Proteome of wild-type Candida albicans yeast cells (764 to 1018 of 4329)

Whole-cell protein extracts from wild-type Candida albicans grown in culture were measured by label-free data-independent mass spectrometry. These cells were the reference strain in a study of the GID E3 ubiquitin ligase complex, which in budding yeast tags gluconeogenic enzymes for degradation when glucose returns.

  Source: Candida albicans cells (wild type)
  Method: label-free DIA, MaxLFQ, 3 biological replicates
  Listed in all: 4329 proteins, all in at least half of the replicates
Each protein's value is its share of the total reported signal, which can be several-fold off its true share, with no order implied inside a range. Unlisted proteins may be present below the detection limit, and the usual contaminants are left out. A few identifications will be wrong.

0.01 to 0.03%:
gene,description
ABC1,Protein kinase
ABP1,Abp1p
ABP140,tRNA N(3)-methylcytidine methyltransferase
ADE8,Phosphoribosylglycinamide formyltransferase
AGC1,Mitochondrial aspartate-glutamate transporter AGC1
AGE3,Age3p
AHA1,Aha1p
AHP2,Ahp2p
ALB1,Ribosome biogenesis protein ALB1
APA2,Bifunctional AP-4-A phosphorylase/ADP sulfurylase
APL2,AP complex subunit beta
ARD,D-arabinitol 2-dehydrogenase [ribulose-forming]
ARP3,Actin-related protein 3
ARP7,Uncharacterized protein
ATP23,Mitochondrial inner membrane protease ATP23
BAT21,Branched-chain-amino-acid aminotransferase
BCY1,cAMP-dependent protein kinase regulatory subunit
BFR2,Protein BFR2
BMS1,GTPase
BUD7,Exomer complex subunit
CAALFM_C100450CA,MICOS complex subunit MIC19
CAALFM_C101040WA,Peptide-methionine (R)-S-oxide reductase
CAALFM_C103280WA,Small ribosomal subunit protein mS35
CAALFM_C104370CA,Small ribosomal subunit protein bS18m
CAALFM_C104600CA,Uncharacterized protein
CAALFM_C105180CA,Uncharacterized protein
CAALFM_C106480CA,PRA1 family protein
CAALFM_C108520CA,Large ribosomal subunit protein mL40
CAALFM_C108690WA,"Succinate dehydrogenase assembly factor 2, mitochondrial"
CAALFM_C109330WA,Translation machinery-associated protein 16
CAALFM_C110820CA,aspartyl aminopeptidase
CAALFM_C112350WA,Ribosomal RNA-processing protein 44
CAALFM_C112610WA,Mitochondrial 54S ribosomal protein YmL15
CAALFM_C113030CA,cysteine--tRNA ligase
CAALFM_C113190WA,TMEM205-like domain-containing protein
CAALFM_C113330CA,Spermine synthase
CAALFM_C114320CA,oxaloacetate tautomerase
CAALFM_C200600CA,Scaffold protein Nfu/NifU N-terminal domain-containing protein
CAALFM_C201070WA,DNA-directed RNA polymerase I subunit
CAALFM_C201220WA,Nuclear pore protein
CAALFM_C202710CA,Ribosomal RNA-processing protein 7
CAALFM_C203130WA,Protein-arginine N-methyltransferase
CAALFM_C204080WA,Uncharacterized protein
CAALFM_C204790CA,Mitochondrial 37S ribosomal protein MRP51
CAALFM_C205290CA,GOLD domain-containing protein
CAALFM_C207540WA,Uncharacterized protein
CAALFM_C208650WA,Zinc finger CHCC-type domain-containing protein
CAALFM_C210670WA,Ubiquitin domain-containing protein DSK2
CAALFM_C300640WA,Glutamate decarboxylase
CAALFM_C301560WA,RNA helicase
CAALFM_C303470WA,Succinate-semialdehyde dehydrogenase
CAALFM_C305150WA,RRM domain-containing protein
CAALFM_C305800WA,tRNA splicing endonuclease subunit
CAALFM_C305880CA,RRM domain-containing protein
CAALFM_C306050CA,Uncharacterized protein
CAALFM_C307330WA,NADP-dependent oxidoreductase domain-containing protein
CAALFM_C307420WA,Eukaryotic translation initiation factor 3 subunit H
CAALFM_C307690CA,Translin
CAALFM_C401820CA,ribose-phosphate diphosphokinase
CAALFM_C404160WA,HotDog ACOT-type domain-containing protein
CAALFM_C406170CA,Translation machinery-associated protein 20
CAALFM_C406210CA,RNA-binding GTPase
CAALFM_C407060WA,DNA-directed RNA polymerase subunit
CAALFM_C500080CA,Coatomer subunit epsilon
CAALFM_C501050CA,Mitochondrial 54S ribosomal protein IMG1
CAALFM_C501110WA,OTU domain-containing protein
CAALFM_C501590WA,NEDD8-activating enzyme E1 regulatory subunit
CAALFM_C501960CA,Electron transfer flavoprotein-ubiquinone oxidoreductase
CAALFM_C502140CA,Pyridoxal 5'-phosphate synthase
CAALFM_C503550WA,Nucleoporin
CAALFM_C504530WA,Mitochondrial 37S ribosomal protein RSM26
CAALFM_C505270CA,Uncharacterized protein
CAALFM_C601980CA,Small ribosomal subunit protein uS11m
CAALFM_C602090CA,LIM zinc-binding domain-containing protein
CAALFM_C602480WA,NADP-dependent alcohol dehydrogenase
CAALFM_C604100WA,Phosphatidylinositol-binding protein
CAALFM_C604290WA,NTF2 domain-containing protein
CAALFM_C604420WA,CipC-like antibiotic response protein
CAALFM_C701350CA,"Protein ATP11, mitochondrial"
CAALFM_C701650WA,Transcription factor TFIIIC subunit
CAALFM_C702120CA,Mitochondrial 54S ribosomal protein MRP49
CAALFM_C702480WA,"Cytochrome c oxidase assembly protein COX20, mitochondrial"
CAALFM_C703400CA,ATP-dependent RNA helicase
CAALFM_C704140CA,Uncharacterized protein
CAALFM_CR00130CA,Aminotransferase class I/classII large domain-containing protein
CAALFM_CR01370CA,Mitochondrial 37S ribosomal protein MRPS28
CAALFM_CR03600CA,Coatomer subunit zeta
CAALFM_CR03640CA,AAA+ ATPase domain-containing protein
CAALFM_CR04580WA,Large ribosomal subunit protein bL32m
CAALFM_CR05480WA,Mitochondrial thiamine pyrophosphate carrier 1
CAALFM_CR07200WA,Protein arginine methyltransferase NDUFAF7
CAALFM_CR08050CA,Ca3427-like PBP 2 domain-containing protein
CAALFM_CR09230CA,Striatin N-terminal domain-containing protein
CAALFM_CR09640CA,Translation machinery-associated protein 7
CAALFM_CR09670CA,S-formylglutathione hydrolase
CBR1,NADH-cytochrome b5 reductase 1
CDC10,Cell division control protein 10
CDC3,Septin
CDC42,Cell division control protein 42 homolog
CDC54,DNA replication licensing factor MCM4
CDC68,FACT complex subunit SPT16
CKA2,Casein kinase II subunit alpha
COG6,Conserved oligomeric Golgi complex subunit 6
COQ5,"2-methoxy-6-polyprenyl-1,4-benzoquinol methylase, mitochondrial"
CPY1,Carboxypeptidase
CSH1,Csh1p
CYP5,Peptidyl-prolyl cis-trans isomerase
DAK2,Dihydroxyacetone kinase
DBP3,ATP-dependent RNA helicase DBP3
DBP4,ATP-dependent RNA helicase DBP4
DBP9,ATP-dependent RNA helicase DBP9
DML1,Protein DML1
DRE2,Fe-S cluster assembly protein DRE2
EHT1,Medium-chain fatty acid ethyl ester synthase/esterase
EMP70,Transmembrane 9 superfamily member
ERG1,Squalene epoxidase ERG1
ERP5,Erp5p
ERV25,Endoplasmic reticulum vesicle protein 25
ERV29,Erv29p
FBP1,fructose-bisphosphatase
FES1,Hsp70 nucleotide exchange factor FES1
FET31,Fet31p
FMP52,"Protein FMP52, mitochondrial"
GCN20,AAA family ATPase
GCV3,Glycine cleavage system H protein
GDA1,Guanosine-diphosphatase
GIS2,mRNA-binding translational activator
GPA2,Guanine nucleotide-binding protein subunit alpha
GSY1,Glycogen [starch] synthase
GVP36,Gvp36p
HBR1,Adenylate kinase isoenzyme 6 homolog HBR1
HCH1,Hch1p
HEM1,"5-aminolevulinate synthase, mitochondrial"
HGT10,Glucose-inactivated glycerol proton symporter
HMG1,3-hydroxy-3-methylglutaryl-coenzyme A reductase 1
IDI1,Isopentenyl-diphosphate delta-isomerase
ILV1,Threonine dehydratase
IMG2,Large ribosomal subunit protein mL49
IPI1,Pre-rRNA-processing protein IPI1-1
IPI3,Pre-rRNA-processing protein IPI3
KEM1,5'-3' exoribonuclease 1
KRE5,Kre5p
LAP41,Metalloaminopeptidase
LEU2,3-isopropylmalate dehydrogenase
LEU42,2-isopropylmalate synthase
LOS1,Exportin-T
LSM7,Sm-like protein
LYS2,Alpha-aminoadipate reductase
MAP2,Methionine aminopeptidase 2
MDH1,"Malate dehydrogenase, cytoplasmic"
MDL1,ATP-binding cassette permease
MHR1,Large ribosomal subunit protein mL67
MLT1,Multiple drug resistance-associated protein-like transporter 1
MNN9,Mannan polymerase complex subunit MNN9
MRP20,Large ribosomal subunit protein uL23m
MRP8,Mrp8p
MRPL27,Mitochondrial 54S ribosomal protein YmL27
MRPL4,Large ribosomal subunit protein uL29m
MRPL40,Mitochondrial 54S ribosomal protein YmL40
MRPL8,Mitochondrial 54S ribosomal protein YmL8
MRPS9,Small ribosomal subunit protein uS9m
MZM1,"Mitochondrial zinc maintenance protein 1, mitochondrial"
NAD3,NADH-ubiquinone oxidoreductase chain 3
NCP1,NADPH--cytochrome P450 reductase
NDT80,Transcription factor NDT80
NHP2,H/ACA ribonucleoprotein complex subunit 2
NIF3,Nif3p
NIT3,Hydrolase
NOP12,Nucleolar protein 12
NOP4,mRNA-binding ribosome biosynthesis protein
NUO1,Nuo1p
NUP49,FG-nucleoporin
OSH4,Oxysterol-binding protein
OSM1,Fumarate reductase
OST1,Dolichyl-diphosphooligosaccharide--protein glycosyltransferase subunit 1
PCT1,choline-phosphate cytidylyltransferase
PDX3,pyridoxal 5'-phosphate synthase
PGA63,Protein transport protein SEC31
PHB1,
PHM7,Phm7p
PMT1,Dolichyl-phosphate-mannose--protein mannosyltransferase 1
PMT5,Dolichyl-phosphate-mannose--protein mannosyltransferase 5
POB3,FACT complex subunit POB3
POL5,DNA-directed DNA polymerase
POX1-3,Acyl-coenzyme A oxidase
PRE3,Proteasome subunit beta
PRE4,Proteasome subunit beta
PRE7,Proteasome subunit beta
PRE9,Proteasome subunit alpha type
PRO2,glutamate-5-semialdehyde dehydrogenase
PTC2,protein-serine/threonine phosphatase
PUP2,Proteasome subunit alpha type
PUS1,tRNA pseudouridine synthase 1
PUS7,Pseudouridine synthase
RIM1,Single-stranded DNA-binding protein
RMD9,"RNA-binding protein RMD9, mitochondrial"
RMS1,Ribosomal lysine N-methyltransferase 4
RNR21,Ribonucleotide-diphosphate reductase subunit
RPA34,DNA-directed RNA polymerase I subunit
RPC40,DNA-directed RNA polymerases I and III subunit RPAC1
RPL29,Large ribosomal subunit protein eL29
RPN3,Proteasome regulatory particle lid subunit
RPN9,Proteasome regulatory particle lid subunit
RPT2,26S proteasome regulatory subunit 4 homolog
RRM3,
RRP8,Ribosomal RNA-processing protein 8
RSC58,Chromatin structure-remodeling complex protein RSC58
RSC8,Chromatin structure-remodeling complex protein RSC8
RSM10,Small ribosomal subunit protein uS10m
RSM25,Small ribosomal subunit protein mS23
SAP155,Uncharacterized protein
SCL1,Proteasome subunit alpha type
SCO1,Cu-binding protein
SDD3,Uncharacterized protein
SEC21,Coatomer subunit gamma
SEC27,Coatomer subunit beta'
SEC62,Translocation protein SEC62
SEC72,Sec63 complex subunit
SIN3,Transcriptional regulator
SIS1,Type II HSP40 co-chaperone
SME1,Small nuclear ribonucleoprotein E
SMI1,Smi1p
SNL1,Snl1p
SOL3,6-phosphogluconolactonase-like protein
SOU1,Sorbose reductase SOU1
SRG1,Phosphatidyl synthase
STE24,CAAX prenyl protease
STH1,RSC chromatin remodeling complex ATPase subunit
STT3,Dolichyl-diphosphooligosaccharide--protein glycosyltransferase subunit STT3
TAF60,TBP-associated factor 6
THR1,Homoserine kinase
TIF35,Eukaryotic translation initiation factor 3 subunit G
TIM10,Mitochondrial import inner membrane translocase subunit
TIM13,Mitochondrial import inner membrane translocase subunit TIM13
TIM23,Mitochondrial import inner membrane translocase subunit TIM23
TRA1,Histone acetyltransferase
TRP2,anthranilate synthase
TRS33,Trs33p
TSC13,very-long-chain enoyl-CoA reductase
TSR1,Tsr1p
UBC7,E2 ubiquitin-conjugating enzyme
UBC9,SUMO-conjugating enzyme UBC9
UBP1,Ubiquitin carboxyl-terminal hydrolase
UBP6,Ubiquitin carboxyl-terminal hydrolase
UTP10,U3 small nucleolar RNA-associated protein 10
UTP22,U3 small nucleolar RNA-associated protein 22
UTP8,Utp8p
VMA10,V-type proton ATPase subunit G
VMA13,V-type proton ATPase subunit H
VPH1,V-type proton ATPase subunit a
VRG4,GDP-mannose transporter
YMC1,Mitochondrial thiamine pyrophosphate carrier 1
YML6,Large ribosomal subunit protein uL4m
YOR1,ATP-binding cassette transporter
YPT31,Rab family GTPase